TB927.1.2230 small myristoylated protein 1-1 in Trypanosoma brucei

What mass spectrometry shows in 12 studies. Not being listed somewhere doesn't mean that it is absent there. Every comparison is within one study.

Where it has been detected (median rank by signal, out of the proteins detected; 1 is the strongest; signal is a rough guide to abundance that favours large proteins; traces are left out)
bloodstream-form parasites (Trypanosoma brucei brucei with Mus musculus) [no. 370 of 5300 (1 study)]
bloodstream form [no. 540 of 3900 (1 study)]
cultured cells [no. 700 of 3600 (6 studies, 410 to 900)]

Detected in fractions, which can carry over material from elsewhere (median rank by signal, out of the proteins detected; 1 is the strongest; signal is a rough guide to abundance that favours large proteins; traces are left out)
cultured cells, mitochondria-enriched fraction [no. 290 of 3000 (2 studies, 200 to 370)]
procyclic form cells, glycosomes [no. 260 of 1100 (1 study)]

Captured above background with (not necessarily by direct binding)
YFP-BDF3 pull-down vs untagged control, in anti-GFP pull-downs from Trypanosoma brucei bloodstream-form cells: quantified only in BDF3 (n=3)
YFP-BDF5 pull-down vs untagged control, in anti-GFP pull-downs from Trypanosoma brucei bloodstream-form cells: quantified only in BDF5 (n=3)